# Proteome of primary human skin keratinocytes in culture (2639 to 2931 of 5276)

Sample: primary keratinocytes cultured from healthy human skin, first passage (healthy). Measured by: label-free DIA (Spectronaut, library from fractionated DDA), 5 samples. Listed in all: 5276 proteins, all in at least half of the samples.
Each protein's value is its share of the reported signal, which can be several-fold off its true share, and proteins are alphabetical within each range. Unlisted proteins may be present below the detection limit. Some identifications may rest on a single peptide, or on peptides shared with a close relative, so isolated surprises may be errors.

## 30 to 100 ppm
Gene,Accession,Description
ABHD11,Q8NFV4,sn-1-specific diacylglycerol lipase ABHD11
AGL,P35573,Glycogen debranching enzyme
ARFGAP1,Q8N6T3,ADP-ribosylation factor GTPase-activating protein 1
ARHGEF2,Q92974,Rho guanine nucleotide exchange factor 2
ARMC1,Q9NVT9,Armadillo repeat-containing protein 1
ATP5MF,P56134,"ATP synthase F(0) complex subunit f, mitochondrial"
BAZ1B,Q9UIG0,Tyrosine-protein kinase BAZ1B
BRK1,Q8WUW1,Protein BRICK1
CCDC9,Q9Y3X0,Coiled-coil domain-containing protein 9
CCNK,O75909,Cyclin-K
CD2AP,Q9Y5K6,CD2-associated protein
CDK2,P24941,Cyclin-dependent kinase 2
CEMIP2,Q9UHN6,Cell surface hyaluronidase CEMIP2
CHTOP,Q9Y3Y2,Chromatin target of PRMT1 protein
CLIP1,P30622,CAP-Gly domain-containing linker protein 1
CLPTM1,O96005,Putative lipid scramblase CLPTM1
CLPTM1L,Q96KA5,Lipid scramblase CLPTM1L
COA6,X6R5Z6,
COASY,Q13057,Bifunctional coenzyme A synthase
COG3,Q96JB2,Conserved oligomeric Golgi complex subunit 3
CRCT1,Q9UGL9,Cysteine-rich C-terminal protein 1
CSRP2,Q16527,Cysteine and glycine-rich protein 2
DERPC,P0CG12,Decreased expression in renal and prostate cancer protein
DHX30,Q7L2E3,ATP-dependent RNA helicase DHX30
DNAJC10,Q8IXB1,DnaJ homolog subfamily C member 10
DR1,Q01658,Protein Dr1
DSG2,Q14126,Desmoglein-2
DST,Q03001,Dystonin
DYNLL2,Q96FJ2,"Dynein light chain 2, cytoplasmic"
ECHDC1,Q9NTX5,Ethylmalonyl-CoA decarboxylase
ECSIT,Q9BQ95,"Evolutionarily conserved signaling intermediate in Toll pathway, mitochondrial"
EPN1,Q9Y6I3,Epsin-1
ERC2,H7C4G9,ELKS/RAB6-interacting/CAST family member 2
EXOSC10,Q01780,Exosome complex component 10
FAM91A1,Q658Y4,Protein FAM91A1
FAM98A,Q8NCA5,Protein FAM98A
FAR1,Q8WVX9,Fatty acyl-CoA reductase 1
FBXL18,Q96ME1,F-box/LRR-repeat protein 18
GABARAPL2,P60520,Gamma-aminobutyric acid receptor-associated protein-like 2
GTPBP4,Q9BZE4,GTP-binding protein 4
GUF1,Q8N442,"Translation factor GUF1, mitochondrial"
GYS1,P13807,"Glycogen [starch] synthase, muscle"
H0YIV9,H0YIV9,"Glutamyl-tRNA(Gln) amidotransferase subunit C, mitochondrial"
HEXIM1,O94992,Protein HEXIM1
HPCAL1,P37235,Hippocalcin-like protein 1
HSDL2,Q6YN16,Hydroxysteroid dehydrogenase-like protein 2
HSPBP1,Q9NZL4,Hsp70-binding protein 1
IDH3B,O43837,"Isocitrate dehydrogenase [NAD] subunit beta, mitochondrial"
IGBP1,P78318,Immunoglobulin-binding protein 1
IRF3,Q14653,Interferon regulatory factor 3
KLK10,O43240,Kallikrein-10
LIG3,P49916,DNA ligase 3
LRRC8C,Q8TDW0,Volume-regulated anion channel subunit LRRC8C
LUC7L3,O95232,Luc7-like protein 3
LYPD3,O95274,Ly6/PLAUR domain-containing protein 3
MAP4K4,A0A0D9SEY1,non-specific serine/threonine protein kinase
MCMBP,Q9BTE3,Mini-chromosome maintenance complex-binding protein
MICAL2,O94851,[F-actin]-monooxygenase MICAL2
MMGT1,Q8N4V1,ER membrane protein complex subunit 5
MPP2,A0A0A0MRU0,MAGUK p55 scaffold protein 2
MSH6,P52701,DNA mismatch repair protein Msh6
MTX3,Q5HYI7,Metaxin-3
NAPRT,Q6XQN6,Nicotinate phosphoribosyltransferase
NCKAP1,Q9Y2A7,Nck-associated protein 1
NELFA,Q9H3P2,Negative elongation factor A
NIFK,Q9BYG3,MKI67 FHA domain-interacting nucleolar phosphoprotein
NRF1,Q16656,Nuclear respiratory factor 1
NUDT19,A8MXV4,Acyl-coenzyme A diphosphatase NUDT19
NUMB,P49757,Protein numb homolog
NUP160,Q12769,Nuclear pore complex protein Nup160
NXN,Q6DKJ4,Nucleoredoxin
OSBPL3,Q9H4L5,Oxysterol-binding protein-related protein 3
P3H2,Q8IVL5,Prolyl 3-hydroxylase 2
PDE12,Q6L8Q7,"2',5'-phosphodiesterase 12"
PFAS,O15067,Phosphoribosylformylglycinamidine synthase
PGP,A6NDG6,Glycerol-3-phosphate phosphatase
PITPNA,Q00169,Phosphatidylinositol transfer protein alpha isoform
POLR1D,P0DPB6,DNA-directed RNA polymerases I and III subunit RPAC2
PPOX,P50336,Protoporphyrinogen oxidase
PPP4R1,Q8TF05,Serine/threonine-protein phosphatase 4 regulatory subunit 1
PRPSAP1,Q14558,Phosphoribosyl pyrophosphate synthase-associated protein 1
PSMG1,O95456,Proteasome assembly chaperone 1
RASA1,P20936,Ras GTPase-activating protein 1
RAVER1,A0A087WZ13,Ribonucleoprotein PTB-binding 1
RBM17,Q96I25,Splicing factor 45
RBM28,Q9NW13,RNA-binding protein 28
RDH13,Q8NBN7,Retinol dehydrogenase 13
RIC8A,Q9NPQ8,Chaperone Ric-8A
RNF2,Q99496,E3 ubiquitin-protein ligase RING2
SCAMP4,Q969E2,Secretory carrier-associated membrane protein 4
SCFD2,Q8WU76,Sec1 family domain-containing protein 2
SEPTIN5,G3XAH0,Septin
SERINC1,Q9NRX5,Serine incorporator 1
SH3BP1,Q9Y3L3,SH3 domain-binding protein 1
SH3GLB2,Q9NR46,Endophilin-B2
SKIC8,Q9GZS3,Superkiller complex protein 8
SMAD2,Q15796,Mothers against decapentaplegic homolog 2
SMNDC1,O75940,Survival of motor neuron-related-splicing factor 30
SOAT1,P35610,Sterol O-acyltransferase 1
SPATS2L,Q9NUQ6,SPATS2-like protein
SRPK2,P78362,SRSF protein kinase 2
SSH3,Q8TE77,Protein phosphatase Slingshot homolog 3
SURF6,O75683,Surfeit locus protein 6
TACO1,Q9BSH4,Translational activator of cytochrome c oxidase 1
TBCB,Q99426,Tubulin-folding cofactor B
TMEM14C,Q9P0S9,Transmembrane protein 14C
TMEM41B,Q5BJD5,Transmembrane protein 41B
TOR1A,O14656,Torsin-1A
TUSC3,Q13454,Dolichyl-diphosphooligosaccharide--protein glycosyltransferase subunit TUSC3
TXN2,Q99757,"Thioredoxin, mitochondrial"
UTP20,O75691,Small subunit processome component 20 homolog
WDR82,Q6UXN9,WD repeat-containing protein 82
ZFYVE21,Q9BQ24,Zinc finger FYVE domain-containing protein 21

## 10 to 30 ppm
Gene,Protein id,Protein
AASS,Q9UDR5,"Alpha-aminoadipic semialdehyde synthase, mitochondrial"
ACADSB,P45954,"Short/branched chain specific acyl-CoA dehydrogenase, mitochondrial"
ACSF2,Q96CM8,"Medium-chain acyl-CoA ligase ACSF2, mitochondrial"
AGRN,O00468,Agrin
ALDH6A1,Q02252,"Methylmalonate-semialdehyde/malonate-semialdehyde dehydrogenase [acylating], mitochondrial"
ALOX15B,O15296,Polyunsaturated fatty acid lipoxygenase ALOX15B
AMPD2,Q01433,AMP deaminase 2
ANK3,Q12955,Ankyrin-3
ANKRD17,O75179,Ankyrin repeat domain-containing protein 17
ANO10,Q9NW15,Anoctamin-10
AP1M1,Q9BXS5,AP-1 complex subunit mu-1
ARMCX3,Q9UH62,Armadillo repeat-containing X-linked protein 3
ATP6V1C1,P21283,V-type proton ATPase subunit C 1
ATP6V1H,Q9UI12,V-type proton ATPase subunit H
BCKDHA,P12694,"2-oxoisovalerate dehydrogenase subunit alpha, mitochondrial"
BDH1,Q02338,"D-beta-hydroxybutyrate dehydrogenase, mitochondrial"
BNIP1,Q12981,Vesicle transport protein SEC20
C4B,P0C0L5,Complement C4-B
C8orf33,Q9H7E9,UPF0488 protein C8orf33
CCS,O14618,Copper chaperone for superoxide dismutase
CDC40,O60508,Pre-mRNA-processing factor 17
CDK5RAP3,Q96JB5,CDK5 regulatory subunit-associated protein 3
CEP350,Q5VT06,Centrosome-associated protein 350
CERS3,Q8IU89,Ceramide synthase 3
CLPB,Q9H078,Mitochondrial disaggregase
CMSS1,Q9BQ75,Protein CMSS1
CNP,P09543,"2',3'-cyclic-nucleotide 3'-phosphodiesterase"
COPS7A,Q9UBW8,COP9 signalosome complex subunit 7a
COX7A2L,O14548,"Cytochrome c oxidase subunit 7A2-like, mitochondrial"
CPSF3,Q9UKF6,Cleavage and polyadenylation specificity factor subunit 3
CPT2,P23786,"Carnitine O-palmitoyltransferase 2, mitochondrial"
CSNK1E,P49674,Casein kinase I isoform epsilon
CSTF1,Q05048,Cleavage stimulation factor subunit 1
DDB2,Q92466,DNA damage-binding protein 2
DDX41,Q9UJV9,Probable ATP-dependent RNA helicase DDX41
DDX52,Q9Y2R4,Probable ATP-dependent RNA helicase DDX52
DHODH,Q02127,"Dihydroorotate dehydrogenase (quinone), mitochondrial"
DIP2A,Q14689,Disco-interacting protein 2 homolog A
DNTTIP2,Q5QJE6,Deoxynucleotidyltransferase terminal-interacting protein 2
DOCK7,Q96N67,Dedicator of cytokinesis protein 7
DPF2,Q92785,Zinc finger protein ubi-d4
EDC4,Q6P2E9,Enhancer of mRNA-decapping protein 4
ERAP1,Q9NZ08,Endoplasmic reticulum aminopeptidase 1
ERC1,Q8IUD2,ELKS/Rab6-interacting/CAST family member 1
ERG28,Q9UKR5,Ergosterol biosynthetic protein 28 homolog
EXD2,Q9NVH0,Exonuclease 3'-5' domain-containing protein 2
EXOC1,Q9NV70,Exocyst complex component 1
EXOC4,Q96A65,Exocyst complex component 4
EXOC6B,Q9Y2D4,Exocyst complex component 6B
FADS2,O95864,Acyl-CoA 6-desaturase
FAM184A,Q8NB25,Protein FAM184A
FMNL3,Q8IVF7,Formin-like protein 3
FNTA,P49354,Protein farnesyltransferase/geranylgeranyltransferase type-1 subunit alpha
FXN,Q16595,"Frataxin, mitochondrial"
GALNT3,Q14435,Polypeptide N-acetylgalactosaminyltransferase 3
GFER,P55789,FAD-linked sulfhydryl oxidase ALR
GGCT,O75223,Gamma-glutamylcyclotransferase
GOLGA5,Q8TBA6,Golgin subfamily A member 5
GPHN,Q9NQX3,Gephyrin
GPNMB,Q14956,Transmembrane glycoprotein NMB
GSK3A,P49840,Glycogen synthase kinase-3 alpha
GUK1,Q16774,Guanylate kinase
HEPHL1,Q6MZM0,Ferroxidase HEPHL1
HIBCH,Q6NVY1,"3-hydroxyisobutyryl-CoA hydrolase, mitochondrial"
HMGA2,P52926,High mobility group protein HMGI-C
HOMER2,Q9NSB8,Homer protein homolog 2
HS1BP3,Q53T59,HCLS1-binding protein 3
HSPA14,Q0VDF9,Heat shock 70 kDa protein 14
HYPK,Q9NX55,Huntingtin-interacting protein K
ILKAP,Q9H0C8,Integrin-linked kinase-associated serine/threonine phosphatase 2C
INTS13,Q9NVM9,Integrator complex subunit 13
ISCU,Q9H1K1,Iron-sulfur cluster assembly enzyme ISCU
IVD,P26440,"Isovaleryl-CoA dehydrogenase, mitochondrial"
JUND,P17535,Transcription factor JunD
KLC4,Q9NSK0,Kinesin light chain 4
LGALSL,Q3ZCW2,Galectin-related protein
LGMN,Q99538,Legumain
LYPLA2,O95372,Acyl-protein thioesterase 2
MAGT1,Q9H0U3,Dolichyl-diphosphooligosaccharide--protein glycosyltransferase subunit MAGT1
MAK16,Q9BXY0,Protein MAK16 homolog
MAP2K3,P46734,Dual specificity mitogen-activated protein kinase kinase 3
MAP2K4,P45985,Dual specificity mitogen-activated protein kinase kinase 4
MAP7,Q14244,Ensconsin
MARK2,Q7KZI7,Serine/threonine-protein kinase MARK2
MDN1,Q9NU22,Midasin
MFHAS1,Q9Y4C4,Malignant fibrous histiocytoma-amplified sequence 1
MKI67,P46013,Proliferation marker protein Ki-67
MPHOSPH10,O00566,U3 small nucleolar ribonucleoprotein protein MPP10
MPZL1,O95297,Myelin protein zero-like protein 1
MRC2,Q9UBG0,C-type mannose receptor 2
MRPS11,P82912,Small ribosomal subunit protein uS11m
MRPS30,Q9NP92,Large ribosomal subunit protein mL65
MRPS5,P82675,Small ribosomal subunit protein uS5m
MSRB2,Q9Y3D2,"Methionine-R-sulfoxide reductase B2, mitochondrial"
MTOR,P42345,Serine/threonine-protein kinase mTOR
MVK,Q03426,Mevalonate kinase
MYADM,Q96S97,Myeloid-associated differentiation marker
NELFE,P18615,Negative elongation factor E
NOL11,Q9H8H0,Nucleolar protein 11
NOP14,P78316,Nucleolar protein 14
NUDCD1,Q96RS6,NudC domain-containing protein 1
NUDCD2,Q8WVJ2,NudC domain-containing protein 2
NUP37,Q8NFH4,Nucleoporin Nup37
OTUD4,Q01804,OTU domain-containing protein 4
PCYT2,Q99447,Ethanolamine-phosphate cytidylyltransferase
PDCL3,Q9H2J4,Phosducin-like protein 3
PEX19,P40855,Peroxisomal biogenesis factor 19
PFKFB2,O60825,"6-phosphofructo-2-kinase/fructose-2,6-bisphosphatase 2"
PIGS,Q96S52,GPI-anchor transamidase component PIGS
PIGT,Q969N2,GPI-anchor transamidase component PIGT
PIM1,P11309,Serine/threonine-protein kinase pim-1
PIP4K2C,Q8TBX8,Phosphatidylinositol 5-phosphate 4-kinase type-2 gamma
PIP4P2,Q8N4L2,"Type 2 phosphatidylinositol 4,5-bisphosphate 4-phosphatase"
POLD1,P28340,DNA polymerase delta catalytic subunit
POLDIP3,Q9BY77,Polymerase delta-interacting protein 3
POLR2I,P36954,DNA-directed RNA polymerase II subunit RPB9
PRRC1,Q96M27,Protein PRRC1
PSPH,P78330,Phosphoserine phosphatase
PTDSS2,Q9BVG9,Phosphatidylserine synthase 2
PTPN12,Q05209,Tyrosine-protein phosphatase non-receptor type 12
PYGO2,Q9BRQ0,Pygopus homolog 2
RAB21,Q9UL25,Ras-related protein Rab-21
RAB32,Q13637,Ras-related protein Rab-32
RAMAC,Q9BTL3,RNA guanine-N7 methyltransferase activating subunit
RBM22,Q9NW64,Pre-mRNA-splicing factor RBM22
RFC3,P40938,Replication factor C subunit 3
RFC5,P40937,Replication factor C subunit 5
RHBDD1,Q8TEB9,Rhomboid-related protein 4
RPF1,Q9H9Y2,Ribosome production factor 1
RPL7L1,Q6DKI1,Ribosomal protein uL30-like
RRM1,P23921,Ribonucleoside-diphosphate reductase large subunit
SEC24A,O95486,Protein transport protein Sec24A
SEC24D,O94855,Protein transport protein Sec24D
SELENOO,Q9BVL4,"Protein adenylyltransferase SelO, mitochondrial"
SFT2D2,O95562,Vesicle transport protein SFT2B
SKIC2,Q15477,Superkiller complex protein 2
SLC38A7,Q9NVC3,Sodium-coupled neutral amino acid transporter 7
SLC7A1,P30825,High affinity cationic amino acid transporter 1
SMC3,Q9UQE7,Structural maintenance of chromosomes protein 3
SNX17,Q15036,Sorting nexin-17
SOD2,P04179,"Superoxide dismutase [Mn], mitochondrial"
SORBS3,O60504,Vinexin
SOWAHC,Q53LP3,Ankyrin repeat domain-containing protein SOWAHC
SPTBN2,O15020,"Spectrin beta chain, non-erythrocytic 2"
SRA1,Q9HD15,Steroid receptor RNA activator 1
SRSF4,Q08170,Serine/arginine-rich splicing factor 4
SSU72,Q9NP77,RNA polymerase II subunit A C-terminal domain phosphatase SSU72
STUB1,Q9UNE7,E3 ubiquitin-protein ligase CHIP
STX5,Q13190,Syntaxin-5
STXBP1,P61764,Syntaxin-binding protein 1
STXBP3,O00186,Syntaxin-binding protein 3
SUPV3L1,Q8IYB8,"ATP-dependent RNA helicase SUPV3L1, mitochondrial"
SVIL,O95425,Supervillin
TANC1,Q9C0D5,Protein TANC1
TBC1D15,Q8TC07,TBC1 domain family member 15
TBC1D5,Q92609,TBC1 domain family member 5
TBL3,Q12788,Transducin beta-like protein 3
TLE3,Q04726,Transducin-like enhancer protein 3
TM7SF3,Q9NS93,Transmembrane 7 superfamily member 3
TMEM11,P17152,"Transmembrane protein 11, mitochondrial"
TMEM69,Q5SWH9,Transmembrane protein 69
TMEM87A,Q8NBN3,Transmembrane protein 87A
TOR1AIP2,Q8NFQ8,Torsin-1A-interacting protein 2
TRABD,Q9H4I3,TraB domain-containing protein
TUBGCP2,Q9BSJ2,Gamma-tubulin complex component 2
TWF2,Q6IBS0,Twinfilin-2
TXNL4A,P83876,Thioredoxin-like protein 4A
UBAP2,Q5T6F2,Ubiquitin-associated protein 2
UBE4A,Q14139,Ubiquitin conjugation factor E4 A
UBTF,P17480,Nucleolar transcription factor 1
UQCR10,Q9UDW1,Cytochrome b-c1 complex subunit 9
USE1,Q9NZ43,Vesicle transport protein USE1
USP15,Q9Y4E8,Ubiquitin carboxyl-terminal hydrolase 15
VMA12,Q8N511,Vacuolar ATPase assembly protein VMA12
VPS36,Q86VN1,Vacuolar protein-sorting-associated protein 36
WDR11,Q9BZH6,WD repeat-containing protein 11
WNK1,Q9H4A3,Serine/threonine-protein kinase WNK1
ZFPL1,O95159,Zinc finger protein-like 1
ZFYVE27,Q5T4F4,Protrudin
ZNF706,Q9Y5V0,Zinc finger protein 706